Aldo_ket_red domain-containing protein (SAOUHSC_01907), Staphylococcus aureus [Q2FXE2]

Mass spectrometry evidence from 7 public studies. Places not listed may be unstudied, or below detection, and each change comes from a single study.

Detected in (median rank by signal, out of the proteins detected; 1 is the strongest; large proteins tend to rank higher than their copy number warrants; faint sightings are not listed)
* cultured cells: rank 380 of 1500 (6 studies, 180 to 530)

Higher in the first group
* Staphylococcus aureus NCTC 8325 cells grown in B medium; sorafenib-resistant isolate (3rd) vs wild type: 1.6-fold (n=4)
* Staphylococcus aureus NCTC 8325 cultures in exponential growth phase; 3.13 µM I16 vs DMSO, exponential phase: 1.9-fold (n=3)
* Staphylococcus aureus NCTC 8325 cultures in stationary growth phase; 3.13 µM I16 vs DMSO, stationary phase: 1.9-fold (n=3)

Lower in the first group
* Staphylococcus aureus USA300 JE2 strains grown in Mueller-Hinton broth; monensin-resistant mutant 2 vs susceptible parent strain: 1.5-fold (n=2)